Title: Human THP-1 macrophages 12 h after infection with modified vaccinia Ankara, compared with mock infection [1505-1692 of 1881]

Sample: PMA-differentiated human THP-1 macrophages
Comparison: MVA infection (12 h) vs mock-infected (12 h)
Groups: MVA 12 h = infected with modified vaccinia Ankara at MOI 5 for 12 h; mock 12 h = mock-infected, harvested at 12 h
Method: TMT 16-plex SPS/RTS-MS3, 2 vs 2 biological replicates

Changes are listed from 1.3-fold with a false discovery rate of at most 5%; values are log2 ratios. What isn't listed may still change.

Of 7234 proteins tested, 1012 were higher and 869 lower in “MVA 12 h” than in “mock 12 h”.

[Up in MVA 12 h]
TBL3, Transducin beta-like protein 3 [Q12788] [+0.5, 2/2 agree, q=0.004]
TBP, TATA-box-binding protein [P20226] [+0.5, 2/2 agree, q=0.01]
CIP2A, Protein CIP2A [Q8TCG1] [+0.5, 2/2 agree, q=0.05]
MECR, Enoyl-[acyl-carrier-protein] reductase, mitochondrial [Q9BV79] [+0.5, 2/2 agree, q=0.009]
ITGAX, Integrin alpha-X [P20702] [+0.5, 2/2 agree, q=0.005]
MRPS17, Small ribosomal subunit protein uS17m [Q9Y2R5] [+0.5, 2/2 agree, q=0.03]
NDUFB8, NADH dehydrogenase [ubiquinone] 1 beta subcomplex subunit 8, mitochondrial [O95169] [+0.5, 2/2 agree, q=0.04]
MTF2, Metal-response element-binding transcription factor 2 [Q9Y483] [+0.5, 2/2 agree, q=0.007]
MGST1, Microsomal glutathione S-transferase 1 [P10620] [+0.5, 2/2 agree, q=0.04]
TRIP13, Pachytene checkpoint protein 2 homolog [Q15645] [+0.5, 2/2 agree, q=0.02]
DNAJB11, DnaJ homolog subfamily B member 11 [Q9UBS4] [+0.5, 2/2 agree, q=0.01]
UQCRB, Cytochrome b-c1 complex subunit 7 [P14927] [+0.5, 2/2 agree, q=0.006]
MTRFR, Mitochondrial translation release factor in rescue [Q9H3J6] [+0.5, 2/2 agree, q=0.01]
ACAA2, 3-ketoacyl-CoA thiolase, mitochondrial [P42765] [+0.5, 2/2 agree, q=0.006]
CCDC134, Coiled-coil domain-containing protein 134 [Q9H6E4] [+0.5, 2/2 agree, q=0.005]
HADH, Hydroxyacyl-coenzyme A dehydrogenase, mitochondrial [Q16836] [+0.5, 2/2 agree, q=0.008]
LRRC8D, Volume-regulated anion channel subunit LRRC8D [Q7L1W4] [+0.5, 2/2 agree, q=0.02]
THOC5, THO complex subunit 5 [Q13769] [+0.5, 2/2 agree, q=0.004]
ANXA2, Annexin A2 [P07355] [+0.5, 2/2 agree, q=0.004]
ARHGAP9, Rho GTPase-activating protein 9 [Q9BRR9] [+0.5, 2/2 agree, q=0.02]
CHCHD4, Mitochondrial intermembrane space import and assembly protein 40 [Q8N4Q1] [+0.4, 2/2 agree, q=0.009]
UQCRH, Cytochrome b-c1 complex subunit 6, mitochondrial [P07919] [+0.4, 2/2 agree, q=0.008]
LY75, Lymphocyte antigen 75 [O60449] [+0.4, 2/2 agree, q=0.02]
TXNDC12, Thioredoxin domain-containing protein 12 [O95881] [+0.4, 2/2 agree, q=0.004]
TARS2, Threonine--tRNA ligase, mitochondrial [Q9BW92] [+0.4, 2/2 agree, q=0.01]
TST, Thiosulfate sulfurtransferase [Q16762] [+0.4, 2/2 agree, q=0.02]
LAMP1, Lysosome-associated membrane glycoprotein 1 [P11279] [+0.4, 2/2 agree, q=0.02]
SLC16A3, Monocarboxylate transporter 4 [O15427] [+0.4, 2/2 agree, q=0.006]
NDUFA8, NADH dehydrogenase [ubiquinone] 1 alpha subcomplex subunit 8 [P51970] [+0.4, 2/2 agree, q=0.03]
NCAPG2, Condensin-2 complex subunit G2 [Q86XI2] [+0.4, 2/2 agree, q=0.02]
SHMT2, Serine hydroxymethyltransferase, mitochondrial [P34897] [+0.4, 2/2 agree, q=0.004]
FH, Fumarate hydratase, mitochondrial [P07954] [+0.4, 2/2 agree, q=0.005]
UQCRC1, Cytochrome b-c1 complex subunit 1, mitochondrial [P31930] [+0.4, 2/2 agree, q=0.004]
MAP4K1, Mitogen-activated protein kinase kinase kinase kinase 1 [Q92918] [+0.4, 2/2 agree, q=0.01]
MARS2, Methionine--tRNA ligase, mitochondrial [Q96GW9] [+0.4, 2/2 agree, q=0.01]
SLC30A7, Zinc transporter 7 [Q8NEW0] [+0.4, 2/2 agree, q=0.02]
SLC25A3, Solute carrier family 25 member 3 [Q00325] [+0.4, 2/2 agree, q=0.007]
ATP5PO, ATP synthase peripheral stalk subunit OSCP, mitochondrial [P48047] [+0.4, 2/2 agree, q=0.008]
H3C15, Histone H3.2 [Q71DI3] [+0.4, 2/2 agree, q=0.03]
CENPB, Major centromere autoantigen B [P07199] [+0.4, 2/2 agree, q=0.005]
HIBCH, 3-hydroxyisobutyryl-CoA hydrolase, mitochondrial [Q6NVY1] [+0.4, 2/2 agree, q=0.02]
MDH2, Malate dehydrogenase, mitochondrial [P40926] [+0.4, 2/2 agree, q=0.004]
LONP1, Lon protease homolog, mitochondrial [P36776] [+0.4, 2/2 agree, q=0.004]
CYC1, Cytochrome c1, heme protein, mitochondrial [P08574] [+0.4, 2/2 agree, q=0.03]
UTP15, U3 small nucleolar RNA-associated protein 15 homolog [Q8TED0] [+0.4, 2/2 agree, q=0.007]
RMDN1, Regulator of microtubule dynamics protein 1 [Q96DB5] [+0.4, 2/2 agree, q=0.008]
LPCAT1, Lysophosphatidylcholine acyltransferase 1 [Q8NF37] [+0.4, 2/2 agree, q=0.01]
TUFM, Elongation factor Tu, mitochondrial [P49411] [+0.4, 2/2 agree, q=0.01]
TOMM20, Mitochondrial import receptor subunit TOM20 homolog [Q15388] [+0.4, 2/2 agree, q=0.02]
SMC2, Structural maintenance of chromosomes protein 2 [O95347] [+0.4, 2/2 agree, q=0.02]
CISD3, CDGSH iron-sulfur domain-containing protein 3, mitochondrial [P0C7P0] [+0.4, 2/2 agree, q=0.02]
NDUFV3, NADH dehydrogenase [ubiquinone] flavoprotein 3, mitochondrial [P56181] [+0.4, 2/2 agree, q=0.03]
NDUFA12, NADH dehydrogenase [ubiquinone] 1 alpha subcomplex subunit 12 [Q9UI09] [+0.4, 2/2 agree, q=0.03]
RALB, Ras-related protein Ral-B [P11234] [+0.4, 2/2 agree, q=0.007]
FUCA1, Tissue alpha-L-fucosidase [P04066] [+0.4, 2/2 agree, q=0.02]
MRPL44, Large ribosomal subunit protein mL44 [Q9H9J2] [+0.4, 2/2 agree, q=0.009]
TRRAP, Transformation/transcription domain-associated protein [Q9Y4A5] [+0.4, 2/2 agree, q=0.004]
CD53, Leukocyte surface antigen CD53 [P19397] [+0.4, 2/2 agree, q=0.03]
NEDD1, Protein NEDD1 [Q8NHV4] [+0.4, 2/2 agree, q=0.02]
SFXN1, Sideroflexin-1 [Q9H9B4] [+0.4, 2/2 agree, q=0.005]
PDHB, Pyruvate dehydrogenase E1 component subunit beta, mitochondrial [P11177] [+0.4, 2/2 agree, q=0.008]
ACAA1, 3-ketoacyl-CoA thiolase, peroxisomal [P09110] [+0.4, 2/2 agree, q=0.02]
THOC7, THO complex subunit 7 [Q6I9Y2] [+0.4, 2/2 agree, q=0.01]
NUP58, Nucleoporin p58/p45 [Q9BVL2] [+0.4, 2/2 agree, q=0.006]
MTIF3, Translation initiation factor IF-3, mitochondrial [Q9H2K0] [+0.4, 2/2 agree, q=0.008]
SLC25A24, Mitochondrial adenyl nucleotide antiporter SLC25A24 [Q6NUK1] [+0.4, 2/2 agree, q=0.01]
ILVBL, 2-hydroxyacyl-CoA lyase 2 [A1L0T0] [+0.4, 2/2 agree, q=0.005]
SPCS3, Signal peptidase complex subunit 3 [P61009] [+0.4, 2/2 agree, q=0.03]
RCN1, Reticulocalbin-1 [Q15293] [+0.4, 2/2 agree, q=0.01]
ITPR1, Inositol 1,4,5-trisphosphate-gated calcium channel ITPR1 [Q14643] [+0.4, 2/2 agree, q=0.04]
RIOK2, Serine/threonine-protein kinase RIO2 [Q9BVS4] [+0.4, 2/2 agree, q=0.007]
ANXA11, Annexin A11 [P50995] [+0.4, 2/2 agree, q=0.007]
SNAP91, Clathrin coat assembly protein AP180 [O60641] [+0.4, 2/2 agree, q=0.02]
USP34, Ubiquitin carboxyl-terminal hydrolase 34 [Q70CQ2] [+0.4, 2/2 agree, q=0.005]
MAPKAP1, Target of rapamycin complex 2 subunit MAPKAP1 [Q9BPZ7] [+0.4, 2/2 agree, q=0.006]
AGPS, Alkyldihydroxyacetonephosphate synthase, peroxisomal [O00116] [+0.4, 2/2 agree, q=0.004]
MRPL23, Large ribosomal subunit protein uL23m [Q16540] [+0.4, 2/2 agree, q=0.02]
GNA15, Guanine nucleotide-binding protein subunit alpha-15 [P30679] [+0.4, 2/2 agree, q=0.02]
PTCD3, Small ribosomal subunit protein mS39 [Q96EY7] [+0.4, 2/2 agree, q=0.008]
SMARCA5, SWI/SNF-related matrix-associated actin-dependent regulator of chromatin subfamily A member 5 [O60264] [+0.4, 2/2 agree, q=0.004]
MCCC2, Methylcrotonoyl-CoA carboxylase beta chain, mitochondrial [Q9HCC0] [+0.4, 2/2 agree, q=0.01]
RRAGC, Ras-related GTP-binding protein C [Q9HB90] [+0.4, 2/2 agree, q=0.04]
ORC3, Origin recognition complex subunit 3 [Q9UBD5] [+0.4, 2/2 agree, q=0.007]
GALNS, N-acetylgalactosamine-6-sulfatase [P34059] [+0.4, 2/2 agree, q=0.02]
TBL1X, F-box-like/WD repeat-containing protein TBL1X [O60907] [+0.4, 2/2 agree, q=0.01]
HACL1, 2-hydroxyacyl-CoA lyase 1 [Q9UJ83] [+0.4, 2/2 agree, q=0.005]
CPT2, Carnitine O-palmitoyltransferase 2, mitochondrial [P23786] [+0.4, 2/2 agree, q=0.005]
COLGALT2, Procollagen galactosyltransferase 2 [Q8IYK4] [+0.4, 2/2 agree, q=0.04]
MMUT, Methylmalonyl-CoA mutase, mitochondrial [P22033] [+0.4, 2/2 agree, q=0.009]
AARS2, Alanine--tRNA ligase, mitochondrial [Q5JTZ9] [+0.4, 2/2 agree, q=0.01]
HNRNPU, Heterogeneous nuclear ribonucleoprotein U [Q00839] [+0.4, 2/2 agree, q=0.004]
ATP5PB, ATP synthase peripheral stalk subunit b, mitochondrial [P24539] [+0.4, 2/2 agree, q=0.004]
RP2, Protein XRP2 [O75695] [+0.4, 2/2 agree, q=0.005]
THOC2, THO complex subunit 2 [Q8NI27] [+0.4, 2/2 agree, q=0.005]

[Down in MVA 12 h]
TRMT112, Multifunctional methyltransferase subunit TRM112-like protein [Q9UI30] [-0.4, 2/2 agree, q=0.02]
DVL3, Segment polarity protein dishevelled homolog DVL-3 [Q92997] [-0.4, 2/2 agree, q=0.009]
SBNO1, Protein strawberry notch homolog 1 [A3KN83] [-0.4, 2/2 agree, q=0.05]
PLEC, Plectin [Q15149] [-0.4, 2/2 agree, q=0.008]
CCDC92, Coiled-coil domain-containing protein 92 [Q53HC0] [-0.4, 2/2 agree, q=0.007]
POLE3, DNA polymerase epsilon subunit 3 [Q9NRF9] [-0.4, 2/2 agree, q=0.03]
ODF2, Outer dense fiber protein 2 [Q5BJF6] [-0.4, 2/2 agree, q=0.02]
ACP3, Prostatic acid phosphatase [P15309] [-0.4, 2/2 agree, q=0.007]
G3BP1, Ras GTPase-activating protein-binding protein 1 [Q13283] [-0.4, 2/2 agree, q=0.008]
EDF1, Endothelial differentiation-related factor 1 [O60869] [-0.4, 2/2 agree, q=0.006]
TP53BP2, Apoptosis-stimulating of p53 protein 2 [Q13625] [-0.4, 2/2 agree, q=0.009]
ATF7IP, Activating transcription factor 7-interacting protein 1 [Q6VMQ6] [-0.4, 2/2 agree, q=0.01]
SRXN1, Sulfiredoxin-1 [Q9BYN0] [-0.4, 2/2 agree, q=0.04]
JPT2, Jupiter microtubule associated homolog 2 [Q9H910] [-0.4, 2/2 agree, q=0.008]
WBP2, WW domain-binding protein 2 [Q969T9] [-0.4, 2/2 agree, q=0.004]
CDV3, Protein CDV3 homolog [Q9UKY7] [-0.4, 2/2 agree, q=0.004]
PTMA, Prothymosin alpha [P06454] [-0.4, 2/2 agree, q=0.01]
N4BP1, NEDD4-binding protein 1 [O75113] [-0.4, 2/2 agree, q=0.02]
PDE4A, 3',5'-cyclic-AMP phosphodiesterase 4A [P27815] [-0.4, 2/2 agree, q=0.05]
HOOK3, Protein Hook homolog 3 [Q86VS8] [-0.4, 2/2 agree, q=0.008]
SNX3, Sorting nexin-3 [O60493] [-0.4, 2/2 agree, q=0.008]
MOB3A, MOB kinase activator 3A [Q96BX8] [-0.4, 2/2 agree, q=0.006]
MAGED2, Melanoma-associated antigen D2 [Q9UNF1] [-0.4, 2/2 agree, q=0.008]
TOLLIP, Toll-interacting protein [Q9H0E2] [-0.4, 2/2 agree, q=0.01]
KCTD10, BTB/POZ domain-containing adapter for CUL3-mediated RhoA degradation protein 3 [Q9H3F6] [-0.4, 2/2 agree, q=0.006]
KCTD9, BTB/POZ domain-containing protein KCTD9 [Q7L273] [-0.4, 2/2 agree, q=0.009]
AP5B1, AP-5 complex subunit beta-1 [Q2VPB7] [-0.4, 2/2 agree, q=0.02]
MAPKAPK3, MAP kinase-activated protein kinase 3 [Q16644] [-0.4, 2/2 agree, q=0.02]
POLR2L, DNA-directed RNA polymerases I, II, and III subunit RPABC5 [P62875] [-0.4, 2/2 agree, q=0.01]
TXNDC9, Thioredoxin domain-containing protein 9 [O14530] [-0.4, 2/2 agree, q=0.005]
PLCB2, 1-phosphatidylinositol 4,5-bisphosphate phosphodiesterase beta-2 [Q00722] [-0.4, 2/2 agree, q=0.02]
ATOX1, Copper transport protein ATOX1 [O00244] [-0.4, 2/2 agree, q=0.01]
RNASEH1, Ribonuclease H1 [O60930] [-0.4, 2/2 agree, q=0.05]
THTPA, Thiamine-triphosphatase [Q9BU02] [-0.4, 2/2 agree, q=0.04]
GPBP1L1, Vasculin-like protein 1 [Q9HC44] [-0.4, 2/2 agree, q=0.01]
KCTD12, BTB/POZ domain-containing protein KCTD12 [Q96CX2] [-0.4, 2/2 agree, q=0.01]
ADAM17, Disintegrin and metalloproteinase domain-containing protein 17 [P78536] [-0.4, 2/2 agree, q=0.01]
MAFF, Transcription factor MafF [Q9ULX9] [-0.4, 2/2 agree, q=0.02]
TEAD1, Transcriptional enhancer factor TEF-1 [P28347] [-0.4, 2/2 agree, q=0.05]
SURF6, Surfeit locus protein 6 [O75683] [-0.4, 2/2 agree, q=0.008]
PHC2, Polyhomeotic-like protein 2 [Q8IXK0] [-0.4, 2/2 agree, q=0.02]
CMPK1, UMP-CMP kinase [P30085] [-0.4, 2/2 agree, q=0.006]
SGF29, SAGA-associated factor 29 [Q96ES7] [-0.4, 2/2 agree, q=0.04]
COPRS, Coordinator of PRMT5 and differentiation stimulator [Q9NQ92] [-0.4, 2/2 agree, q=0.02]
EHBP1L1, EH domain-binding protein 1-like protein 1 [Q8N3D4] [-0.4, 2/2 agree, q=0.006]
ARHGAP31, Rho GTPase-activating protein 31 [Q2M1Z3] [-0.4, 2/2 agree, q=0.02]
ZFAND2B, AN1-type zinc finger protein 2B [Q8WV99] [-0.4, 2/2 agree, q=0.04]
CRTC1, CREB-regulated transcription coactivator 1 [Q6UUV9] [-0.4, 2/2 agree, q=0.04]
TFEB, Transcription factor EB [P19484] [-0.4, 2/2 agree, q=0.05]
RRBP1, Ribosome-binding protein 1 [Q9P2E9] [-0.4, 2/2 agree, q=0.004]
APOBR, Apolipoprotein B receptor [Q0VD83] [-0.4, 2/2 agree, q=0.005]
CLINT1, Clathrin interactor 1 [Q14677] [-0.4, 2/2 agree, q=0.01]
HS1BP3, HCLS1-binding protein 3 [Q53T59] [-0.4, 2/2 agree, q=0.01]
FKBP8, Peptidyl-prolyl cis-trans isomerase FKBP8 [Q14318] [-0.4, 2/2 agree, q=0.03]
TRIM25, E3 ubiquitin/ISG15 ligase TRIM25 [Q14258] [-0.4, 2/2 agree, q=0.01]
TADA3, Transcriptional adapter 3 [O75528] [-0.4, 2/2 agree, q=0.02]
STAM2, Signal transducing adapter molecule 2 [O75886] [-0.4, 2/2 agree, q=0.007]
PTK2B, Protein-tyrosine kinase 2-beta [Q14289] [-0.4, 2/2 agree, q=0.005]
PRAG1, Inactive tyrosine-protein kinase PRAG1 [Q86YV5] [-0.4, 2/2 agree, q=0.01]
POLR2G, DNA-directed RNA polymerase II subunit RPB7 [P62487] [-0.4, 2/2 agree, q=0.01]
ST3GAL1, CMP-N-acetylneuraminate-beta-galactosamide-alpha-2,3-sialyltransferase 1 [Q11201] [-0.4, 2/2 agree, q=0.02]
CTSZ, Cathepsin Z [Q9UBR2] [-0.4, 2/2 agree, q=0.01]
NCOA3, Nuclear receptor coactivator 3 [Q9Y6Q9] [-0.4, 2/2 agree, q=0.008]
MAN1A1, Mannosyl-oligosaccharide 1,2-alpha-mannosidase IA [P33908] [-0.4, 2/2 agree, q=0.005]
NUB1, NEDD8 ultimate buster 1 [Q9Y5A7] [-0.4, 2/2 agree, q=0.01]
MICAL2, [F-actin]-monooxygenase MICAL2 [O94851] [-0.4, 2/2 agree, q=0.006]
HDLBP, Vigilin [Q00341] [-0.4, 2/2 agree, q=0.005]
DNAL1, Dynein axonemal light chain 1 [Q4LDG9] [-0.4, 2/2 agree, q=0.02]
MMP19, Matrix metalloproteinase-19 [Q99542] [-0.4, 2/2 agree, q=0.02]
MARF1, Meiosis regulator and mRNA stability factor 1 [Q9Y4F3] [-0.4, 2/2 agree, q=0.007]
LASP1, LIM and SH3 domain protein 1 [Q14847] [-0.4, 2/2 agree, q=0.03]
STX10, Syntaxin-10 [O60499] [-0.4, 2/2 agree, q=0.03]
DLGAP4, Disks large-associated protein 4 [Q9Y2H0] [-0.4, 2/2 agree, q=0.01]
SPG21, Maspardin [Q9NZD8] [-0.4, 2/2 agree, q=0.02]
RELA, Transcription factor p65 [Q04206] [-0.4, 2/2 agree, q=0.01]
TAGLN2, Transgelin-2 [P37802] [-0.4, 2/2 agree, q=0.007]
UBE2F, NEDD8-conjugating enzyme UBE2F [Q969M7] [-0.4, 2/2 agree, q=0.04]
CRYBG3, Very large A-kinase anchor protein [Q68DQ2] [-0.4, 2/2 agree, q=0.005]
SIGLEC9, Sialic acid-binding Ig-like lectin 9 [Q9Y336] [-0.4, 2/2 agree, q=0.03]
TJAP1, Tight junction-associated protein 1 [Q5JTD0] [-0.4, 2/2 agree, q=0.009]
FHIP2B, FHF complex subunit HOOK-interacting protein 2B [Q86V87] [-0.4, 2/2 agree, q=0.02]
PHF21A, PHD finger protein 21A [Q96BD5] [-0.4, 2/2 agree, q=0.02]
CBL, E3 ubiquitin-protein ligase CBL [P22681] [-0.4, 2/2 agree, q=0.005]
BSDC1, BSD domain-containing protein 1 [Q9NW68] [-0.4, 2/2 agree, q=0.02]
CHD9, Chromodomain-helicase-DNA-binding protein 9 [Q3L8U1] [-0.4, 2/2 agree, q=0.02]
RWDD4, RWD domain-containing protein 4 [Q6NW29] [-0.4, 2/2 agree, q=0.04]
GRB2, Growth factor receptor-bound protein 2 [P62993] [-0.4, 2/2 agree, q=0.005]
SHPRH, E3 ubiquitin-protein ligase SHPRH [Q149N8] [-0.4, 2/2 agree, q=0.04]
RGS10, Regulator of G-protein signaling 10 [O43665] [-0.4, 2/2 agree, q=0.04]
PI4KB, Phosphatidylinositol 4-kinase beta [Q9UBF8] [-0.4, 2/2 agree, q=0.006]
ARFGAP2, ADP-ribosylation factor GTPase-activating protein 2 [Q8N6H7] [-0.4, 2/2 agree, q=0.008]
CTNNA1, Catenin alpha-1 [P35221] [-0.4, 2/2 agree, q=0.005]
FLI1, Friend leukemia integration 1 transcription factor [Q01543] [-0.4, 2/2 agree, q=0.03]
C11orf98, Uncharacterized protein C11orf98 [E9PRG8] [-0.4, 2/2 agree, q=0.04]